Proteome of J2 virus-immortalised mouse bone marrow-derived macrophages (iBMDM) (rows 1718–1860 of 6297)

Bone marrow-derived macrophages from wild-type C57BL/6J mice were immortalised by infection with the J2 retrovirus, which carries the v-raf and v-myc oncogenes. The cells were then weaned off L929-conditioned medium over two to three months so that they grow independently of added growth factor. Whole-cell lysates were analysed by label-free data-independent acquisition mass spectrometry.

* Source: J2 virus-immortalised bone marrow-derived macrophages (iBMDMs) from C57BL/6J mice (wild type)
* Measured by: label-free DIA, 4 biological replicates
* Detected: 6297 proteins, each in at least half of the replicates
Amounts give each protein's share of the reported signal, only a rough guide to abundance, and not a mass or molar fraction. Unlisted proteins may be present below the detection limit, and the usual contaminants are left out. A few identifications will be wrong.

{"rank": 1718, "symbol": "Nup107", "accession": "Q8BH74", "name": "Nuclear pore complex protein Nup107", "share (ppm)": 64}
{"rank": 1719, "symbol": "Lgals3bp", "accession": "Q07797", "name": "Galectin-3-binding protein", "share (ppm)": 64}
{"rank": 1720, "symbol": "Larp7", "accession": "Q05CL8", "name": "La-related protein 7", "share (ppm)": 64}
{"rank": 1721, "symbol": "Apip", "accession": "Q9WVQ5", "name": "Methylthioribulose-1-phosphate dehydratase", "share (ppm)": 64}
{"rank": 1722, "symbol": "Wdr91", "accession": "Q7TMQ7", "name": "WD repeat-containing protein 91", "share (ppm)": 64}
{"rank": 1723, "symbol": "Ipo4", "accession": "Q8VI75", "name": "Importin-4", "share (ppm)": 64}
{"rank": 1724, "symbol": "Adprh", "accession": "P54923", "name": "ADP-ribosylhydrolase ARH1", "share (ppm)": 64}
{"rank": 1725, "symbol": "Dgkz", "accession": "Q80UP3", "name": "Diacylglycerol kinase zeta", "share (ppm)": 64}
{"rank": 1726, "symbol": "Kif2a", "accession": "P28740", "name": "Kinesin-like protein KIF2A", "share (ppm)": 64}
{"rank": 1727, "symbol": "Noc3l", "accession": "Q8VI84", "name": "Nucleolar complex protein 3 homolog", "share (ppm)": 64}
{"rank": 1728, "symbol": "Adgre1", "accession": "Q61549", "name": "Adhesion G protein-coupled receptor E1", "share (ppm)": 64}
{"rank": 1729, "symbol": "Urod", "accession": "P70697", "name": "Uroporphyrinogen decarboxylase", "share (ppm)": 64}
{"rank": 1730, "symbol": "Pole3", "accession": "Q9JKP7", "name": "DNA polymerase epsilon subunit 3", "share (ppm)": 64}
{"rank": 1731, "symbol": "Uso1", "accession": "Q9Z1Z0", "name": "General vesicular transport factor p115", "share (ppm)": 64}
{"rank": 1732, "symbol": "Vps13c", "accession": "Q8BX70", "name": "Intermembrane lipid transfer protein VPS13C", "share (ppm)": 63}
{"rank": 1733, "symbol": "Mrpl40", "accession": "Q9Z2Q5", "name": "Large ribosomal subunit protein mL40", "share (ppm)": 63}
{"rank": 1734, "symbol": "Lsm3", "accession": "P62311", "name": "U6 snRNA-associated Sm-like protein LSm3", "share (ppm)": 63}
{"rank": 1735, "symbol": "Polr1d", "accession": "P97304", "name": "DNA-directed RNA polymerases I and III subunit RPAC2", "share (ppm)": 63}
{"rank": 1736, "symbol": "Cryz", "accession": "P47199", "name": "Quinone oxidoreductase", "share (ppm)": 63}
{"rank": 1737, "symbol": "Mrpl2", "accession": "Q9D773", "name": "Large ribosomal subunit protein uL2m", "share (ppm)": 63}
{"rank": 1738, "symbol": "Rbm17", "accession": "Q8JZX4", "name": "Splicing factor 45", "share (ppm)": 63}
{"rank": 1739, "symbol": "Grhpr", "accession": "Q91Z53", "name": "Glyoxylate reductase/hydroxypyruvate reductase", "share (ppm)": 63}
{"rank": 1740, "symbol": "Crnkl1", "accession": "P63154", "name": "Crooked neck-like protein 1", "share (ppm)": 63}
{"rank": 1741, "symbol": "Pgm2", "accession": "Q7TSV4", "name": "Phosphopentomutase", "share (ppm)": 63}
{"rank": 1742, "symbol": "Fkbp8", "accession": "O35465", "name": "Peptidyl-prolyl cis-trans isomerase FKBP8", "share (ppm)": 63}
{"rank": 1743, "symbol": "Ccar2", "accession": "Q8VDP4", "name": "Cell cycle and apoptosis regulator protein 2", "share (ppm)": 63}
{"rank": 1744, "symbol": "Stt3b", "accession": "Q3TDQ1", "name": "Dolichyl-diphosphooligosaccharide--protein glycosyltransferase subunit STT3B", "share (ppm)": 63}
{"rank": 1745, "symbol": "Sh3pxd2b", "accession": "A2AAY5", "name": "SH3 and PX domain-containing protein 2B", "share (ppm)": 63}
{"rank": 1746, "symbol": "Ap1m1", "accession": "P35585", "name": "AP-1 complex subunit mu-1", "share (ppm)": 62}
{"rank": 1747, "symbol": "Ak4", "accession": "Q9WUR9", "name": "Adenylate kinase 4, mitochondrial", "share (ppm)": 62}
{"rank": 1748, "symbol": "Nagk", "accession": "Q9QZ08", "name": "N-acetyl-D-glucosamine kinase", "share (ppm)": 62}
{"rank": 1749, "symbol": "Mrpl45", "accession": "Q9D0Q7", "name": "Large ribosomal subunit protein mL45", "share (ppm)": 62}
{"rank": 1750, "symbol": "Scfd1", "accession": "Q8BRF7", "name": "Sec1 family domain-containing protein 1", "share (ppm)": 62}
{"rank": 1751, "symbol": "Glo1", "accession": "Q9CPU0", "name": "Lactoylglutathione lyase", "share (ppm)": 62}
{"rank": 1752, "symbol": "Exosc10", "accession": "P56960", "name": "Exosome complex component 10", "share (ppm)": 62}
{"rank": 1753, "symbol": "Slc25a22", "accession": "Q9D6M3", "name": "Mitochondrial glutamate carrier 1", "share (ppm)": 62}
{"rank": 1754, "symbol": "Nup88", "accession": "Q8CEC0", "name": "Nuclear pore complex protein Nup88", "share (ppm)": 62}
{"rank": 1755, "symbol": "Mix23", "accession": "Q8R3Q6", "name": "Protein MIX23", "share (ppm)": 62}
{"rank": 1756, "symbol": "Csnk2a2", "accession": "O54833", "name": "Casein kinase II subunit alpha'", "share (ppm)": 62}
{"rank": 1757, "symbol": "Nckap1l", "accession": "Q8K1X4", "name": "Nck-associated protein 1-like", "share (ppm)": 62}
{"rank": 1758, "symbol": "Atp13a1", "accession": "Q9EPE9", "name": "Endoplasmic reticulum transmembrane helix translocase", "share (ppm)": 62}
{"rank": 1759, "symbol": "Smarcd2", "accession": "Q99JR8", "name": "SWI/SNF-related matrix-associated actin-dependent regulator of chromatin subfamily D member 2", "share (ppm)": 62}
{"rank": 1760, "symbol": "Fhl3", "accession": "Q9R059", "name": "Four and a half LIM domains protein 3", "share (ppm)": 62}
{"rank": 1761, "symbol": "Lsg1", "accession": "Q3UM18", "name": "Large subunit GTPase 1 homolog", "share (ppm)": 62}
{"rank": 1762, "symbol": "Tnfaip8l2", "accession": "Q9D8Y7", "name": "Tumor necrosis factor alpha-induced protein 8-like protein 2", "share (ppm)": 62}
{"rank": 1763, "symbol": "Lyrm4", "accession": "Q8K215", "name": "LYR motif-containing protein 4", "share (ppm)": 62}
{"rank": 1764, "symbol": "Smu1", "accession": "Q3UKJ7", "name": "WD40 repeat-containing protein SMU1", "share (ppm)": 62}
{"rank": 1765, "symbol": "Ddrgk1", "accession": "Q80WW9", "name": "DDRGK domain-containing protein 1", "share (ppm)": 62}
{"rank": 1766, "symbol": "Bri3bp", "accession": "Q8BXV2", "name": "BRI3-binding protein", "share (ppm)": 62}
{"rank": 1767, "symbol": "Sh3gl1", "accession": "Q62419", "name": "Endophilin-A2", "share (ppm)": 62}
{"rank": 1768, "symbol": "Ensa", "accession": "P60840", "name": "Alpha-endosulfine", "share (ppm)": 62}
{"rank": 1769, "symbol": "Lss", "accession": "Q8BLN5", "name": "Lanosterol synthase", "share (ppm)": 62}
{"rank": 1770, "symbol": "Mrpl47", "accession": "Q8K2Y7", "name": "Large ribosomal subunit protein uL29m", "share (ppm)": 62}
{"rank": 1771, "symbol": "Ufc1", "accession": "Q9CR09", "name": "Ubiquitin-fold modifier-conjugating enzyme 1", "share (ppm)": 62}
{"rank": 1772, "symbol": "Hnrnpul1", "accession": "Q8VDM6", "name": "Heterogeneous nuclear ribonucleoprotein U-like protein 1", "share (ppm)": 62}
{"rank": 1773, "symbol": "Gnaq", "accession": "P21279", "name": "Guanine nucleotide-binding protein G(q) subunit alpha", "share (ppm)": 62}
{"rank": 1774, "symbol": "Acad8", "accession": "Q9D7B6", "name": "Isobutyryl-CoA dehydrogenase, mitochondrial", "share (ppm)": 62}
{"rank": 1775, "symbol": "Chmp2a", "accession": "Q9DB34", "name": "Charged multivesicular body protein 2a", "share (ppm)": 62}
{"rank": 1776, "symbol": "Ndufaf4", "accession": "Q9D1H6", "name": "NADH dehydrogenase [ubiquinone] 1 alpha subcomplex assembly factor 4", "share (ppm)": 62}
{"rank": 1777, "symbol": "Usp8", "accession": "Q80U87", "name": "Ubiquitin carboxyl-terminal hydrolase 8", "share (ppm)": 61}
{"rank": 1778, "symbol": "Asl", "accession": "Q91YI0", "name": "Argininosuccinate lyase", "share (ppm)": 61}
{"rank": 1779, "symbol": "Hmox2", "accession": "O70252", "name": "Heme oxygenase 2", "share (ppm)": 61}
{"rank": 1780, "symbol": "Cstf1", "accession": "Q99LC2", "name": "Cleavage stimulation factor subunit 1", "share (ppm)": 61}
{"rank": 1781, "symbol": "Znf593", "accession": "Q9DB42", "name": "Zinc finger protein 593", "share (ppm)": 61}
{"rank": 1782, "symbol": "Celf2", "accession": "Q9Z0H4", "name": "CUGBP Elav-like family member 2", "share (ppm)": 61}
{"rank": 1783, "symbol": "Coq9", "accession": "Q8K1Z0", "name": "Ubiquinone biosynthesis protein COQ9, mitochondrial", "share (ppm)": 61}
{"rank": 1784, "symbol": "Tmod3", "accession": "Q9JHJ0", "name": "Tropomodulin-3", "share (ppm)": 61}
{"rank": 1785, "symbol": "Gpd1l", "accession": "Q3ULJ0", "name": "Glycerol-3-phosphate dehydrogenase 1-like protein", "share (ppm)": 61}
{"rank": 1786, "symbol": "Pcmt1", "accession": "P23506", "name": "Protein-L-isoaspartate(D-aspartate) O-methyltransferase", "share (ppm)": 61}
{"rank": 1787, "symbol": "Aaas", "accession": "P58742", "name": "Aladin", "share (ppm)": 61}
{"rank": 1788, "symbol": "Gigyf2", "accession": "Q6Y7W8", "name": "GRB10-interacting GYF protein 2", "share (ppm)": 61}
{"rank": 1789, "symbol": "Vbp1", "accession": "P61759", "name": "Prefoldin subunit 3", "share (ppm)": 61}
{"rank": 1790, "symbol": "Rgs10", "accession": "Q9CQE5", "name": "Regulator of G-protein signaling 10", "share (ppm)": 61}
{"rank": 1791, "symbol": "Fdxr", "accession": "Q61578", "name": "NADPH:adrenodoxin oxidoreductase, mitochondrial", "share (ppm)": 61}
{"rank": 1792, "symbol": "Hax1", "accession": "O35387", "name": "HCLS1-associated protein X-1", "share (ppm)": 61}
{"rank": 1793, "symbol": "Ntpcr", "accession": "Q9CQA9", "name": "Cancer-related nucleoside-triphosphatase homolog", "share (ppm)": 61}
{"rank": 1794, "symbol": "Eif2ak2", "accession": "Q03963", "name": "Interferon-induced, double-stranded RNA-activated protein kinase", "share (ppm)": 61}
{"rank": 1795, "symbol": "Rpl7l1", "accession": "Q9D8M4", "name": "Large ribosomal subunit protein uL30-like 1", "share (ppm)": 60}
{"rank": 1796, "symbol": "Rbm28", "accession": "Q8CGC6", "name": "RNA-binding protein 28", "share (ppm)": 60}
{"rank": 1797, "symbol": "Rad21", "accession": "Q61550", "name": "Double-strand-break repair protein rad21 homolog", "share (ppm)": 60}
{"rank": 1798, "symbol": "Thoc1", "accession": "Q8R3N6", "name": "THO complex subunit 1", "share (ppm)": 60}
{"rank": 1799, "symbol": "Gps1", "accession": "Q99LD4", "name": "COP9 signalosome complex subunit 1", "share (ppm)": 60}
{"rank": 1800, "symbol": "Ndufb6", "accession": "Q3UIU2", "name": "NADH dehydrogenase [ubiquinone] 1 beta subcomplex subunit 6", "share (ppm)": 60}
{"rank": 1801, "symbol": "Gorasp2", "accession": "Q99JX3", "name": "Golgi reassembly-stacking protein 2", "share (ppm)": 60}
{"rank": 1802, "symbol": "Spout1", "accession": "Q3UHX9", "name": "28S rRNA (uridine-N(3))-methyltransferase", "share (ppm)": 60}
{"rank": 1803, "symbol": "Dhx36", "accession": "Q8VHK9", "name": "ATP-dependent DNA/RNA helicase DHX36", "share (ppm)": 60}
{"rank": 1804, "symbol": "Rela", "accession": "Q04207", "name": "Transcription factor p65", "share (ppm)": 60}
{"rank": 1805, "symbol": "Cwc22", "accession": "Q8C5N3", "name": "Pre-mRNA-splicing factor CWC22 homolog", "share (ppm)": 60}
{"rank": 1806, "symbol": "Skp1", "accession": "Q9WTX5", "name": "S-phase kinase-associated protein 1", "share (ppm)": 60}
{"rank": 1807, "symbol": "Pygb", "accession": "Q8CI94", "name": "Glycogen phosphorylase, brain form", "share (ppm)": 59}
{"rank": 1808, "symbol": "Rab3gap2", "accession": "Q8BMG7", "name": "Rab3 GTPase-activating protein non-catalytic subunit", "share (ppm)": 59}
{"rank": 1809, "symbol": "Ipo9", "accession": "Q91YE6", "name": "Importin-9", "share (ppm)": 59}
{"rank": 1810, "symbol": "Gmip", "accession": "Q6PGG2", "name": "GEM-interacting protein", "share (ppm)": 59}
{"rank": 1811, "symbol": "Gmfb", "accession": "Q9CQI3", "name": "Glia maturation factor beta", "share (ppm)": 59}
{"rank": 1812, "symbol": "Stat5a/Stat5b", "accession": "P42230", "name": "Signal transducer and activator of transcription 5A", "share (ppm)": 59}
{"rank": 1813, "symbol": "Ppp1ca/Ppp1cb/Ppp1cc", "accession": "P62137", "name": "Serine/threonine-protein phosphatase PP1-alpha catalytic subunit", "share (ppm)": 59}
{"rank": 1814, "symbol": "Glul", "accession": "P15105", "name": "Glutamine synthetase", "share (ppm)": 59}
{"rank": 1815, "symbol": "Nagpa", "accession": "Q8BJ48", "name": "N-acetylglucosamine-1-phosphodiester alpha-N-acetylglucosaminidase", "share (ppm)": 59}
{"rank": 1816, "symbol": "Prkcd", "accession": "P28867", "name": "Protein kinase C delta type", "share (ppm)": 59}
{"rank": 1817, "symbol": "Ilf2", "accession": "Q9CXY6", "name": "Interleukin enhancer-binding factor 2", "share (ppm)": 59}
{"rank": 1818, "symbol": "Chmp5", "accession": "Q9D7S9", "name": "Charged multivesicular body protein 5", "share (ppm)": 59}
{"rank": 1819, "symbol": "Senp3", "accession": "Q9EP97", "name": "Sentrin-specific protease 3", "share (ppm)": 59}
{"rank": 1820, "symbol": "Mrpl14", "accession": "Q9D1I6", "name": "Large ribosomal subunit protein uL14m", "share (ppm)": 59}
{"rank": 1821, "symbol": "Cpne1", "accession": "Q8C166", "name": "Copine-1", "share (ppm)": 59}
{"rank": 1822, "symbol": "Hmbs", "accession": "P22907", "name": "Porphobilinogen deaminase", "share (ppm)": 59}
{"rank": 1823, "symbol": "Gmppb", "accession": "Q8BTZ7", "name": "Mannose-1-phosphate guanylyltransferase catalytic subunit beta", "share (ppm)": 58}
{"rank": 1824, "symbol": "Mrps9", "accession": "Q9D7N3", "name": "Small ribosomal subunit protein uS9m", "share (ppm)": 58}
{"rank": 1825, "symbol": "Gclc", "accession": "P97494", "name": "Glutamate--cysteine ligase catalytic subunit", "share (ppm)": 58}
{"rank": 1826, "symbol": "Cyp27a1", "accession": "Q9DBG1", "name": "Sterol 26-hydroxylase, mitochondrial", "share (ppm)": 58}
{"rank": 1827, "symbol": "Fam210a", "accession": "Q8BGY7", "name": "Protein FAM210A", "share (ppm)": 58}
{"rank": 1828, "symbol": "Clpx", "accession": "Q9JHS4", "name": "ATP-dependent clpX-like chaperone, mitochondrial", "share (ppm)": 58}
{"rank": 1829, "symbol": "Znrd2", "accession": "P56873", "name": "Protein ZNRD2", "share (ppm)": 58}
{"rank": 1830, "symbol": "Exosc5", "accession": "Q9CRA8", "name": "Exosome complex component RRP46", "share (ppm)": 58}
{"rank": 1831, "symbol": "Fam3c", "accession": "Q91VU0", "name": "Protein FAM3C", "share (ppm)": 58}
{"rank": 1832, "symbol": "Zc3h18", "accession": "Q0P678", "name": "Zinc finger CCCH domain-containing protein 18", "share (ppm)": 58}
{"rank": 1833, "symbol": "Pfdn1", "accession": "Q9CWM4", "name": "Prefoldin subunit 1", "share (ppm)": 58}
{"rank": 1834, "symbol": "Rufy1", "accession": "Q8BIJ7", "name": "RUN and FYVE domain-containing protein 1", "share (ppm)": 58}
{"rank": 1835, "symbol": "Siglec1", "accession": "Q62230", "name": "Sialoadhesin", "share (ppm)": 58}
{"rank": 1836, "symbol": "Rheb", "accession": "Q921J2", "name": "GTP-binding protein Rheb", "share (ppm)": 58}
{"rank": 1837, "symbol": "Top2b", "accession": "Q64511", "name": "DNA topoisomerase 2-beta", "share (ppm)": 58}
{"rank": 1838, "symbol": "Dnase2", "accession": "P56542", "name": "Deoxyribonuclease-2-alpha", "share (ppm)": 58}
{"rank": 1839, "symbol": "Cers6", "accession": "Q8C172", "name": "Ceramide synthase 6", "share (ppm)": 58}
{"rank": 1840, "symbol": "Dera", "accession": "Q91YP3", "name": "Deoxyribose-phosphate aldolase", "share (ppm)": 58}
{"rank": 1841, "symbol": "Naa10", "accession": "Q9QY36", "name": "N-alpha-acetyltransferase 10", "share (ppm)": 58}
{"rank": 1842, "symbol": "Babam2", "accession": "Q8K3W0", "name": "BRISC and BRCA1-A complex member 2", "share (ppm)": 58}
{"rank": 1843, "symbol": "Pla2g4a", "accession": "P47713", "name": "Cytosolic phospholipase A2", "share (ppm)": 58}
{"rank": 1844, "symbol": "Mrps21", "accession": "P58059", "name": "Small ribosomal subunit protein bS21m", "share (ppm)": 58}
{"rank": 1845, "symbol": "Nup133", "accession": "Q8R0G9", "name": "Nuclear pore complex protein Nup133", "share (ppm)": 57}
{"rank": 1846, "symbol": "Aak1", "accession": "Q3UHJ0", "name": "AP2-associated protein kinase 1", "share (ppm)": 57}
{"rank": 1847, "symbol": "Gpkow", "accession": "Q56A08", "name": "G-patch domain and KOW motifs-containing protein", "share (ppm)": 57}
{"rank": 1848, "symbol": "Cox6a1", "accession": "P43024", "name": "Cytochrome c oxidase subunit 6A1, mitochondrial", "share (ppm)": 57}
{"rank": 1849, "symbol": "Arhgap45", "accession": "Q3TBD2", "name": "Rho GTPase-activating protein 45", "share (ppm)": 57}
{"rank": 1850, "symbol": "Lims1", "accession": "Q99JW4", "name": "LIM and senescent cell antigen-like-containing domain protein 1", "share (ppm)": 57}
{"rank": 1851, "symbol": "Utp11", "accession": "Q9CZJ1", "name": "Probable U3 small nucleolar RNA-associated protein 11", "share (ppm)": 57}
{"rank": 1852, "symbol": "Ssr3", "accession": "Q9DCF9", "name": "Translocon-associated protein subunit gamma", "share (ppm)": 57}
{"rank": 1853, "symbol": "Pdcd10", "accession": "Q8VE70", "name": "Programmed cell death protein 10", "share (ppm)": 57}
{"rank": 1854, "symbol": "Myo5a", "accession": "Q99104", "name": "Unconventional myosin-Va", "share (ppm)": 57}
{"rank": 1855, "symbol": "Nol6", "accession": "Q8R5K4", "name": "Nucleolar protein 6", "share (ppm)": 57}
{"rank": 1856, "symbol": "Dnm1/Dnm2/Dnm3", "accession": "P39053", "name": "Dynamin-1", "share (ppm)": 57}
{"rank": 1857, "symbol": "Cul1", "accession": "Q9WTX6", "name": "Cullin-1", "share (ppm)": 57}
{"rank": 1858, "symbol": "Apmap", "accession": "Q9D7N9", "name": "Adipocyte plasma membrane-associated protein", "share (ppm)": 57}
{"rank": 1859, "symbol": "Yars2", "accession": "Q8BYL4", "name": "Tyrosine--tRNA ligase, mitochondrial", "share (ppm)": 57}
{"rank": 1860, "symbol": "Mad2l1", "accession": "Q9Z1B5", "name": "Mitotic spindle assembly checkpoint protein MAD2A", "share (ppm)": 57}